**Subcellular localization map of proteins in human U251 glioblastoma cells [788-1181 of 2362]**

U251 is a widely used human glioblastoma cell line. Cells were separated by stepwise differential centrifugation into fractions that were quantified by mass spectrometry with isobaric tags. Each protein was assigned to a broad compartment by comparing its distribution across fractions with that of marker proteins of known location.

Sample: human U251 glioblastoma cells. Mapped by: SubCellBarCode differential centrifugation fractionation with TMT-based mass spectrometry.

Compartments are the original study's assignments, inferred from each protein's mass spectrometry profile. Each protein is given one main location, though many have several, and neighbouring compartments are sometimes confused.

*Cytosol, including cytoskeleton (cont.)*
gene	accession	protein_name	note
TUBGCP3	Q96CW5	Gamma-tubulin complex component 3	
TUBGCP4	Q9UGJ1	Gamma-tubulin complex component 4	
TUBGCP5	Q96RT8	Gamma-tubulin complex component 5	
TXN	P10599	Thioredoxin	
TXNL1	O43396	Thioredoxin-like protein 1	
UBL4A	P11441	Ubiquitin-like protein 4A	
UBL5	Q9BZL1	Ubiquitin-like protein 5	
UBL7	Q96S82	Ubiquitin-like protein 7	
UBP1	Q9NZI7	Upstream-binding protein 1	UniProt gives nucleus
UBR1	Q8IWV7	E3 ubiquitin-protein ligase UBR1	
UBR4	Q5T4S7	E3 ubiquitin-protein ligase UBR4	
UCKL1	Q9NWZ5	Uridine-cytidine kinase-like 1	
UNKL	Q9H9P5	Putative E3 ubiquitin-protein ligase UNKL	
USP16	Q9Y5T5	Ubiquitin carboxyl-terminal hydrolase 16	
USP38	Q8NB14	Ubiquitin carboxyl-terminal hydrolase 38	
VPS11	Q9H270	Vacuolar protein sorting-associated protein 11 homolog	
VPS13C	Q709C8	Intermembrane lipid transfer protein VPS13C	UniProt gives mitochondrion and lipid droplet
VPS16	Q9H269	Vacuolar protein sorting-associated protein 16 homolog	
VPS18	Q9P253	Vacuolar protein sorting-associated protein 18 homolog	
VPS26B	Q4G0F5	Vacuolar protein sorting-associated protein 26B	
VPS33A	Q96AX1	Vacuolar protein sorting-associated protein 33A	
VPS39	Q96JC1	Vam6/Vps39-like protein	
VPS41	P49754	Vacuolar protein sorting-associated protein 41 homolog	
VPS54	Q9P1Q0	Vacuolar protein sorting-associated protein 54	UniProt gives Golgi and membrane
VPS8	Q8N3P4	Vacuolar protein sorting-associated protein 8 homolog	UniProt gives early endosome
WASF2	Q9Y6W5	Actin-binding protein WASF2	
WDR13	Q9H1Z4	WD repeat-containing protein 13	UniProt gives nucleus
WDR19	Q8NEZ3	WD repeat-containing protein 19	
WDR26	Q9H7D7	WD repeat-containing protein 26	
WDR41	Q9HAD4	WD repeat-containing protein 41	
WDR45B	Q5MNZ6	WD repeat domain phosphoinositide-interacting protein 3	UniProt gives preautophagosomal structure and lysosome
WDR6	Q9NNW5	tRNA (34-2'-O)-methyltransferase regulator WDR6	
WDR81	Q562E7	WD repeat-containing protein 81	
WDR82	Q6UXN9	WD repeat-containing protein 82	
WDR91	A4D1P6	WD repeat-containing protein 91	UniProt gives early endosome membrane and late endosome membrane
WDTC1	Q8N5D0	WD and tetratricopeptide repeats protein 1	
WWC1	Q8IX03	Protein KIBRA	
XPO1	O14980	Exportin-1	
YTHDF2	Q9Y5A9	YTH domain-containing family protein 2	
YTHDF3	Q7Z739	YTH domain-containing family protein 3	
ZBTB8OS	Q8IWT0	Protein archease	
ZFAND5	O76080	AN1-type zinc finger protein 5	
ZFAND6	Q6FIF0	AN1-type zinc finger protein 6	
ZFYVE16	Q7Z3T8	Zinc finger FYVE domain-containing protein 16	
ZNF277	Q9NRM2	Zinc finger protein 277	UniProt gives nucleus
ZNFX1	Q9P2E3	NFX1-type zinc finger-containing protein 1	
ZZEF1	O43149	Zinc finger ZZ-type and EF-hand domain-containing protein 1	

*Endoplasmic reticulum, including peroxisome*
symbol	accession	name	note
ADAM22	Q9P0K1	Disintegrin and metalloproteinase domain-containing protein 22	UniProt gives cell membrane and cell projection
ADAM9	Q13443	Disintegrin and metalloproteinase domain-containing protein 9	UniProt gives cell membrane and secreted
AGPAT3	Q9NRZ7	1-acyl-sn-glycerol-3-phosphate acyltransferase gamma	
ALG3	Q92685	Dol-P-Man:Man(5)GlcNAc(2)-PP-Dol alpha-1,3-mannosyltransferase	
ALG5	Q9Y673	Dolichyl-phosphate beta-glucosyltransferase	
ALG6	Q9Y672	Dolichyl pyrophosphate Man9GlcNAc2 alpha-1,3-glucosyltransferase	
ARV1	Q9H2C2	Protein ARV1	
ASPH	Q12797	Aspartyl/asparaginyl beta-hydroxylase	
ATP11A	P98196	Phospholipid-transporting ATPase IH	
ATP11C	Q8NB49	Phospholipid-transporting ATPase IG	
BCAP29	Q9UHQ4	B-cell receptor-associated protein 29	
C18orf32	Q8TCD1	UPF0729 protein C18orf32	
CANX	P27824	Calnexin	
CCDC47	Q96A33	PAT complex subunit CCDC47	
CD9	P21926	CD9 antigen	UniProt gives cell membrane and membrane
CLCC1	Q96S66	Chloride channel CLIC-like protein 1	
CLGN	O14967	Calmegin	
CLN8	Q9UBY8	Protein CLN8	
CLPTM1L	Q96KA5	Lipid scramblase CLPTM1L	
CSNK1G3	Q9Y6M4	Casein kinase I isoform gamma-3	UniProt gives cytoplasm
CYP51A1	Q16850	Lanosterol 14-alpha demethylase	
DERL1	Q9BUN8	Derlin-1	
DHRS3	O75911	Short-chain dehydrogenase/reductase 3	
DHRS7B	Q6IAN0	Dehydrogenase/reductase SDR family member 7B	
DHRSX	Q8N5I4	Polyprenol dehydrogenase	UniProt gives lipid droplet and secreted
DNAJB14	Q8TBM8	DnaJ homolog subfamily B member 14	
DNAJC16	Q9Y2G8	DnaJ homolog subfamily C member 16	
DPY19L1	Q2PZI1	Protein C-mannosyl-transferase DPY19L1	
EI24	O14681	Etoposide-induced protein 2.4 homolog	
ELMOD2	Q8IZ81	ELMO domain-containing protein 2	
ELOVL1	Q9BW60	Very long chain fatty acid elongase 1	
ELOVL5	Q9NYP7	Very long chain fatty acid elongase 5	
EMC10	Q5UCC4	ER membrane protein complex subunit 10	
EMC2	Q15006	ER membrane protein complex subunit 2	
EMC3	Q9P0I2	ER membrane protein complex subunit 3	
ERLIN1	O75477	Erlin-1	
ERLIN2	O94905	Erlin-2	
ERMP1	Q7Z2K6	Endoplasmic reticulum metallopeptidase 1	
EXT2	Q93063	Exostosin-2	
F3	P13726	Tissue factor	
FADS1	O60427	Acyl-CoA (8-3)-desaturase	
FADS3	Q9Y5Q0	Fatty acid desaturase 3	
FDFT1	P37268	Squalene synthase	
GJA1	P17302	Gap junction alpha-1 protein	
GLIPR2	Q9H4G4	Golgi-associated plant pathogenesis-related protein 1	UniProt gives Golgi
GPC4	O75487	Glypican-4	UniProt gives cell membrane and secreted
GPC6	Q9Y625	Glypican-6	UniProt gives cell membrane and secreted
HLA-C	P10321	HLA class I histocompatibility antigen, C alpha chain	
HM13	Q8TCT9	Signal peptide peptidase	
IKBIP	Q70UQ0	Inhibitor of nuclear factor kappa-B kinase-interacting protein	
ITGB5	P18084	Integrin beta-5	UniProt gives cell membrane
ITPR1	Q14643	Inositol 1,4,5-trisphosphate-gated calcium channel ITPR1	
ITPR2	Q14571	Inositol 1,4,5-trisphosphate-gated calcium channel ITPR2	
ITPR3	Q14573	Inositol 1,4,5-trisphosphate-gated calcium channel ITPR3	
JAGN1	Q8N5M9	Protein jagunal homolog 1	
LPCAT4	Q643R3	Lysophospholipid acyltransferase LPCAT4	
LPGAT1	Q92604	Acyl-CoA:lysophosphatidylglycerol acyltransferase 1	
MGST2	Q99735	Microsomal glutathione S-transferase 2	
MLEC	Q14165	Malectin	
MMGT1	Q8N4V1	ER membrane protein complex subunit 5	
MSMO1	Q15800	Methylsterol monooxygenase 1	
NFXL1	Q6ZNB6	NF-X1-type zinc finger protein NFXL1	
NOMO1	Q15155	BOS complex subunit NOMO1	
NUS1	Q96E22	Dehydrodolichyl diphosphate synthase complex subunit NUS1	
OGFOD3	Q6PK18	2-oxoglutarate and iron-dependent oxygenase domain-containing protein 3	
OSTC	Q9NRP0	Oligosaccharyltransferase complex subunit OSTC	
PARP16	Q8N5Y8	Protein mono-ADP-ribosyltransferase PARP16	
PCYOX1	Q9UHG3	Prenylcysteine oxidase 1	UniProt gives lysosome
PGAP1	Q75T13	GPI inositol-deacylase	
PIGG	Q5H8A4	GPI ethanolamine phosphate transferase 2, catalytic subunit	
PIGN	O95427	GPI ethanolamine phosphate transferase 1	
PIGU	Q9H490	GPI-anchor transamidase component PIGU	
PLXNA1	Q9UIW2	Plexin-A1	UniProt gives cell membrane
PLXND1	Q9Y4D7	Plexin-D1	UniProt gives cell membrane and cell projection
POMK	Q9H5K3	Protein O-mannose kinase	
PPM1L	Q5SGD2	Protein phosphatase 1L	
PRAF2	O60831	PRA1 family protein 2	UniProt gives endosome membrane
PTDSS2	Q9BVG9	Phosphatidylserine synthase 2	
PTPN1	P18031	Tyrosine-protein phosphatase non-receptor type 1	
RAP2B	P61225	Ras-related protein Rap-2b	UniProt gives recycling endosome membrane
RCE1	Q9Y256	CAAX prenyl protease 2	
RNF5	Q99942	E3 ubiquitin-protein ligase RNF5	
RPN2	P04844	Dolichyl-diphosphooligosaccharide--protein glycosyltransferase subunit 2	
SCD	O00767	Stearoyl-CoA desaturase	
SCD5	Q86SK9	Stearoyl-CoA desaturase 5	
SDC4	P31431	Syndecan-4	
SEC61A1	P61619	Protein transport protein Sec61 subunit alpha isoform 1	
SEL1L	Q9UBV2	Protein sel-1 homolog 1	
SLC19A2	O60779	Thiamine transporter 1	UniProt gives cell membrane
SLC1A1	P43005	Excitatory amino acid transporter 3	UniProt gives cell membrane and apical cell membrane
SLC27A3	Q5K4L6	Long-chain fatty acid transport protein 3	UniProt gives mitochondrion
SLC33A1	O00400	Acetyl-coenzyme A transporter 1	
SLC37A4	O43826	Glucose-6-phosphate exchanger SLC37A4	
SLC39A7	Q92504	Zinc transporter SLC39A7	
SLC44A2	Q8IWA5	Choline transporter-like protein 2	UniProt gives cell membrane and mitochondrion
SLC67A1	Q96BI1	Solute carrier family 67 member A1	UniProt gives apical cell membrane
SLCO4A1	Q96BD0	Solute carrier organic anion transporter family member 4A1	UniProt gives cell membrane
SOAT1	P35610	Sterol O-acyltransferase 1	
SPTLC2	O15270	Serine palmitoyltransferase 2	
SREBF2	Q12772	Sterol regulatory element-binding protein 2	
SRPRB	Q9Y5M8	Signal recognition particle receptor subunit beta	
SSR1	P43307	Translocon-associated protein subunit alpha	
SSR3	Q9UNL2	Translocon-associated protein subunit gamma	
STT3A	P46977	Dolichyl-diphosphooligosaccharide--protein glycosyltransferase subunit STT3A	
STT3B	Q8TCJ2	Dolichyl-diphosphooligosaccharide--protein glycosyltransferase subunit STT3B	
SYVN1	Q86TM6	E3 ubiquitin-protein ligase synoviolin	
TAP1	Q03518	Antigen peptide transporter 1	
TAPT1	Q6NXT6	Transmembrane anterior posterior transformation protein 1 homolog	UniProt gives cytoplasm and cytoskeleton
THEM6	Q8WUY1	Protein THEM6	UniProt gives secreted
TMEM120A	Q9BXJ8	Transmembrane protein 120A	
TMEM128	Q5BJH2	Transmembrane protein 128	
TMEM38B	Q9NVV0	Trimeric intracellular cation channel type B	
TMEM50A	O95807	Transmembrane protein 50A	
TMEM97	Q5BJF2	Sigma intracellular receptor 2	
TMTC3	Q6ZXV5	Protein O-mannosyl-transferase TMTC3	
TMX3	Q96JJ7	Protein disulfide-isomerase TMX3	
TRAM1	Q15629	Translocating chain-associated membrane protein 1	
USE1	Q9NZ43	Vesicle transport protein USE1	
USP33	Q8TEY7	Ubiquitin carboxyl-terminal hydrolase 33	UniProt gives cytoplasm and perinuclear region
VAPA	Q9P0L0	Vesicle-associated membrane protein-associated protein A	
VMP1	Q96GC9	Vacuole membrane protein 1	
XXYLT1	Q8NBI6	Xyloside xylosyltransferase 1	
YIPF5	Q969M3	Protein YIPF5	
ZDHHC20	Q5W0Z9	Palmitoyltransferase ZDHHC20	
ZDHHC6	Q9H6R6	Palmitoyltransferase ZDHHC6	

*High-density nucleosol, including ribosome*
gene	accession	description	note
AGO1	Q9UL18	Protein argonaute-1	
AGO3	Q9H9G7	Protein argonaute-3	
AHDC1	Q5TGY3	Transcription factor Gibbin	
ALKBH2	Q6NS38	DNA oxidative demethylase ALKBH2	
APOBEC3C	Q9NRW3	DNA dC->dU-editing enzyme APOBEC-3C	
ARID4B	Q4LE39	AT-rich interactive domain-containing protein 4B	
ASXL1	Q8IXJ9	Polycomb group protein ASXL1	
ATXN7	O15265	Ataxin-7	
ATXN7L2	Q5T6C5	Ataxin-7-like protein 2	
ATXN7L3	Q14CW9	Ataxin-7-like protein 3	
BAP1	Q92560	Ubiquitin carboxyl-terminal hydrolase BAP1	
BBX	Q8WY36	HMG box transcription factor BBX	
BCAS2	O75934	Pre-mRNA-splicing factor SPF27	
BCLAF1	Q9NYF8	Bcl-2-associated transcription factor 1	
BDP1	A6H8Y1	Transcription factor TFIIIB component B'' homolog	
BLM	P54132	RecQ-like DNA helicase BLM	
BRD9	Q9H8M2	Bromodomain-containing protein 9	
BRMS1	Q9HCU9	Breast cancer metastasis-suppressor 1	
BRMS1L	Q5PSV4	Breast cancer metastasis-suppressor 1-like protein	
BTBD2	Q9BX70	BTB/POZ domain-containing protein 2	
BUD13	Q9BRD0	BUD13 homolog	
C19orf53	Q9UNZ5	Leydig cell tumor 10 kDa protein homolog	
C8orf33	Q9H7E9	UPF0488 protein C8orf33	
CASC3	O15234	Protein CASC3	
CBX4	O00257	E3 SUMO-protein ligase CBX4	
CBX6	O95503	Chromobox protein homolog 6	
CCDC9	Q9Y3X0	Coiled-coil domain-containing protein 9	
CCNC	P24863	Cyclin-C	
CD2BP2	O95400	CD2 antigen cytoplasmic tail-binding protein 2	
CDC23	Q9UJX2	Cell division cycle protein 23 homolog	
CDC27	P30260	Cell division cycle protein 27 homolog	
CDC5L	Q99459	Cell division cycle 5-like protein	
CDK13	Q14004	Cyclin-dependent kinase 13	
CDK8	P49336	Cyclin-dependent kinase 8	
CHD3	Q12873	Chromodomain-helicase-DNA-binding protein 3	
CHD6	Q8TD26	Chromodomain-helicase-DNA-binding protein 6	
CHD7	Q9P2D1	Chromodomain-helicase-DNA-binding protein 7	
CHLSN	Q9BRJ6	Protein cholesin	UniProt gives secreted
CIRBP	Q14011	Cold-inducible RNA-binding protein	
CKAP2L	Q8IYA6	Cytoskeleton-associated protein 2-like	
CMAS	Q8NFW8	N-acylneuraminate cytidylyltransferase	
CTCF	P49711	Transcriptional repressor CTCF	
DCP2	Q8IU60	m7GpppN-mRNA hydrolase	
DDX20	Q9UHI6	Probable ATP-dependent RNA helicase DDX20	
DDX23	Q9BUQ8	Probable ATP-dependent RNA helicase DDX23	
DDX55	Q8NHQ9	ATP-dependent RNA helicase DDX55	
DGCR8	Q8WYQ5	Microprocessor complex subunit DGCR8	
DHX36	Q9H2U1	ATP-dependent DNA/RNA helicase DHX36	
DHX37	Q8IY37	Probable ATP-dependent RNA helicase DHX37	
DHX57	Q6P158	Putative ATP-dependent RNA helicase DHX57	
DHX9	Q08211	ATP-dependent RNA helicase A	
DIMT1	Q9UNQ2	Dimethyladenosine transferase	
DNTTIP1	Q9H147	Deoxynucleotidyltransferase terminal-interacting protein 1	
DROSHA	Q9NRR4	Ribonuclease 3	
EDC4	Q6P2E9	Enhancer of mRNA-decapping protein 4	
ELAVL2	Q12926	ELAV-like protein 2	
EME1	Q96AY2	Structure-specific endonuclease subunit EME1	
EP400	Q96L91	E1A-binding protein p400	
EPC1	Q9H2F5	Enhancer of polycomb homolog 1	
EPC2	Q52LR7	Enhancer of polycomb homolog 2	
ERCC6	Q03468	DNA excision repair protein ERCC-6	
ERH	P84090	Enhancer of rudimentary homolog	
ERI1	Q8IV48	3'-5' exoribonuclease 1	
ESF1	Q9H501	ESF1 homolog	
EXOSC1	Q9Y3B2	Exosome complex component CSL4	
EXOSC10	Q01780	Exosome complex component 10	
EXOSC2	Q13868	Exosome complex component RRP4	
EXOSC3	Q9NQT5	Exosome complex component RRP40	
EXOSC4	Q9NPD3	Exosome complex component RRP41	
EXOSC5	Q9NQT4	Exosome complex component RRP46	
EXOSC6	Q5RKV6	Exosome complex component MTR3	
EXOSC7	Q15024	Exosome complex component RRP42	
EXOSC8	Q96B26	Exosome complex component RRP43	
EXOSC9	Q06265	Exosome complex component RRP45	
EZH1	Q92800	Histone-lysine N-methyltransferase EZH1	
FAM120A	Q9NZB2	Constitutive coactivator of PPAR-gamma-like protein 1	
FAM120C	Q9NX05	Constitutive coactivator of PPAR-gamma-like protein 2	
FANCB	Q8NB91	Fanconi anemia group B protein	
FAU	P62861	Ubiquitin-like FUBI-ribosomal protein eS30 fusion protein	
FBXO11	Q86XK2	F-box only protein 11	
FBXW4	P57775	F-box/WD repeat-containing protein 4	
FGFR1OP2	Q9NVK5	FGFR1 oncogene partner 2	
FIZ1	Q96SL8	Flt3-interacting zinc finger protein 1	
FMR1	Q06787	Fragile X messenger ribonucleoprotein 1	
FXR1	P51114	RNA-binding protein FXR1	
FXR2	P51116	RNA-binding protein FXR2	
G3BP2	Q9UN86	Ras GTPase-activating protein-binding protein 2	
G6PC3	Q9BUM1	Glucose-6-phosphatase 3	UniProt gives endoplasmic reticulum
GATAD1	Q8WUU5	GATA zinc finger domain-containing protein 1	
GEMIN2	O14893	Gem-associated protein 2	
GEMIN4	P57678	Gem-associated protein 4	
GEMIN8	Q9NWZ8	Gem-associated protein 8	
GLYR1	Q49A26	Cytokine-like nuclear factor N-PAC	
GON4L	Q3T8J9	GON-4-like protein	
GTF3C1	Q12789	General transcription factor 3C polypeptide 1	
GTF3C2	Q8WUA4	General transcription factor 3C polypeptide 2	
GTF3C3	Q9Y5Q9	General transcription factor 3C polypeptide 3	
GTF3C4	Q9UKN8	General transcription factor 3C polypeptide 4	
GZF1	Q9H116	GDNF-inducible zinc finger protein 1	
HBP1	O60381	HMG box-containing protein 1	
HELZ2	Q9BYK8	3'-5' exoribonuclease HELZ2	
HNRNPA0	Q13151	Heterogeneous nuclear ribonucleoprotein A0	
HNRNPAB	Q99729	Heterogeneous nuclear ribonucleoprotein A/B	
HNRNPD	Q14103	Heterogeneous nuclear ribonucleoprotein D0	
HNRNPM	P52272	Heterogeneous nuclear ribonucleoprotein M	
HNRNPU	Q00839	Heterogeneous nuclear ribonucleoprotein U	
HNRNPUL1	Q9BUJ2	Heterogeneous nuclear ribonucleoprotein U-like protein 1	
HP1BP3	Q5SSJ5	Heterochromatin protein 1-binding protein 3	
IGF2BP2	Q9Y6M1	Insulin-like growth factor 2 mRNA-binding protein 2	
IGF2BP3	O00425	Insulin-like growth factor 2 mRNA-binding protein 3	
IGHMBP2	P38935	DNA-binding protein SMUBP-2	
ILF2	Q12905	Interleukin enhancer-binding factor 2	
ILF3	Q12906	Interleukin enhancer-binding factor 3	
ING1	Q9UK53	Inhibitor of growth protein 1	
ING2	Q9H160	Inhibitor of growth protein 2	
ING3	Q9NXR8	Inhibitor of growth protein 3	
INO80	Q9ULG1	Chromatin-remodeling ATPase INO80	
INO80C	Q6PI98	INO80 complex subunit C	
INO80D	Q53TQ3	INO80 complex subunit D	
INO80E	Q8NBZ0	INO80 complex subunit E	
INTS1	Q8N201	Integrator complex subunit 1	
INTS2	Q9H0H0	Integrator complex subunit 2	
INTS4	Q96HW7	Integrator complex subunit 4	
INTS5	Q6P9B9	Integrator complex subunit 5	
INTS6	Q9UL03	Integrator complex subunit 6	
INTS8	Q75QN2	Integrator complex subunit 8	
JARID2	Q92833	Protein Jumonji	
KAT2A	Q92830	Histone acetyltransferase KAT2A	
KAT5	Q92993	Histone acetyltransferase KAT5	
KDM2B	Q8NHM5	Lysine-specific demethylase 2B	
KIF18A	Q8NI77	Kinesin-like protein KIF18A	
KIN	O60870	DNA/RNA-binding protein KIN17	
KMT2C	Q8NEZ4	Histone-lysine N-methyltransferase 2C	
KXD1	Q9BQD3	KxDL motif-containing protein 1	UniProt gives lysosome
LARP1	Q6PKG0	La-related protein 1	
LARP1B	Q659C4	La-related protein 1B	
LARP4B	Q92615	La-related protein 4B	
LSM14B	Q9BX40	Protein LSM14 homolog B	
MBD4	O95243	Methyl-CpG-binding domain protein 4	
MBTD1	Q05BQ5	MBT domain-containing protein 1	
MED1	Q15648	Mediator of RNA polymerase II transcription subunit 1	
MED10	Q9BTT4	Mediator of RNA polymerase II transcription subunit 10	
MED12	Q93074	Mediator of RNA polymerase II transcription subunit 12	
MED13	Q9UHV7	Mediator of RNA polymerase II transcription subunit 13	
MED13L	Q71F56	Mediator of RNA polymerase II transcription subunit 13-like	
MED14	O60244	Mediator of RNA polymerase II transcription subunit 14	
MED17	Q9NVC6	Mediator of RNA polymerase II transcription subunit 17	
MED19	A0JLT2	Mediator of RNA polymerase II transcription subunit 19	
MED22	Q15528	Mediator of RNA polymerase II transcription subunit 22	
MED23	Q9ULK4	Mediator of RNA polymerase II transcription subunit 23	
MED24	O75448	Mediator of RNA polymerase II transcription subunit 24	
MED27	Q6P2C8	Mediator of RNA polymerase II transcription subunit 27	
MED31	Q9Y3C7	Mediator of RNA polymerase II transcription subunit 31	
MED4	Q9NPJ6	Mediator of RNA polymerase II transcription subunit 4	
MED6	O75586	Mediator of RNA polymerase II transcription subunit 6	
MED7	O43513	Mediator of RNA polymerase II transcription subunit 7	
MED8	Q96G25	Mediator of RNA polymerase II transcription subunit 8	
MED9	Q9NWA0	Mediator of RNA polymerase II transcription subunit 9	
METTL16	Q86W50	RNA N(6)-adenosine-methyltransferase METTL16	
MKRN1	Q9UHC7	E3 ubiquitin-protein ligase makorin-1	
MOV10	Q9HCE1	Helicase MOV-10	
MPHOSPH6	Q99547	M-phase phosphoprotein 6	
MRPS18C	Q9Y3D5	Small ribosomal subunit protein bS18m	UniProt gives mitochondrion
MSI2	Q96DH6	RNA-binding protein Musashi homolog 2	
MSL1	Q68DK7	Male-specific lethal 1 homolog	
MSL2	Q9HCI7	E3 ubiquitin-protein ligase MSL2	
MSL3	Q8N5Y2	MSL complex subunit 3	
MUS81	Q96NY9	Structure-specific endonuclease subunit MUS81	
MYNN	Q9NPC7	Myoneurin	
MYO1D	O94832	Unconventional myosin-Id	
NCBP1	Q09161	Nuclear cap-binding protein subunit 1	
NCBP2	P52298	Nuclear cap-binding protein subunit 2	
NCL	P19338	Nucleolin	
NES	P48681	Nestin	
NFRKB	Q6P4R8	Nuclear factor related to kappa-B-binding protein	
NFX1	Q12986	Transcriptional repressor NF-X1	
NMNAT1	Q9HAN9	Nicotinamide/nicotinic acid mononucleotide adenylyltransferase 1	
NOL12	Q9UGY1	Nucleolar protein 12	
NOP9	Q86U38	Nucleolar protein 9	
NPM1	P06748	Nucleophosmin	
NPM3	O75607	Nucleoplasmin-3	
NSUN2	Q08J23	RNA cytosine C(5)-methyltransferase NSUN2	
NSUN5	Q96P11	28S rRNA (cytosine-C(5))-methyltransferase	
NUFIP1	Q9UHK0	FMR1-interacting protein NUFIP1	
NUSAP1	Q9BXS6	Nucleolar and spindle-associated protein 1	
PABPC1	P11940	Polyadenylate-binding protein 1	
PABPC4	Q13310	Polyadenylate-binding protein 4	
PATZ1	Q9HBE1	POZ-, AT hook-, and zinc finger-containing protein 1	
PCGF2	P35227	Polycomb group RING finger protein 2	
PELP1	Q8IZL8	Proline-, glutamic acid- and leucine-rich protein 1	
PGBD1	Q96JS3	PiggyBac transposable element-derived protein 1	
PHC1	P78364	Polyhomeotic-like protein 1	
PHC2	Q8IXK0	Polyhomeotic-like protein 2	
PHF10	Q8WUB8	PHD finger protein 10	
PHF12	Q96QT6	PHD finger protein 12	
PHF20	Q9BVI0	PHD finger protein 20	
PHF6	Q8IWS0	PHD finger protein 6	
PLRG1	O43660	Pleiotropic regulator 1	
POLR1E	Q9GZS1	DNA-directed RNA polymerase I subunit RPA49	
POLR3A	O14802	DNA-directed RNA polymerase III subunit RPC1	
POLR3B	Q9NW08	DNA-directed RNA polymerase III subunit RPC2	
POLR3D	P05423	DNA-directed RNA polymerase III subunit RPC4	
POLR3K	Q9Y2Y1	DNA-directed RNA polymerase III subunit RPC10	
POP1	Q99575	Ribonucleases P/MRP protein subunit POP1	
POP4	O95707	Ribonuclease P protein subunit p29	
POP7	O75817	Ribonuclease P protein subunit p20	
PRDM10	Q9NQV6	PR domain zinc finger protein 10	
PRDM15	P57071	PR domain zinc finger protein 15	
PRKDC	P78527	DNA-dependent protein kinase catalytic subunit	
PRKRA	O75569	Interferon-inducible double-stranded RNA-dependent protein kinase activator A	
PRPF19	Q9UMS4	Pre-mRNA-processing factor 19	
PRPF3	O43395	U4/U6 small nuclear ribonucleoprotein Prp3	
PRPF31	Q8WWY3	U4/U6 small nuclear ribonucleoprotein Prp31	
PRPF4	O43172	U4/U6 small nuclear ribonucleoprotein Prp4	
PRPF6	O94906	Pre-mRNA-processing factor 6	
PRPF8	Q6P2Q9	Pre-mRNA-processing-splicing factor 8	
PRR3	P79522	Proline-rich protein 3	
PRRC2C	Q9Y520	Protein PRRC2C	
PUM2	Q8TB72	Pumilio homolog 2	
PURA	Q00577	Transcriptional activator protein Pur-alpha	
PURB	Q96QR8	Transcriptional regulator protein Pur-beta	
RAB11FIP5	Q9BXF6	Rab11 family-interacting protein 5	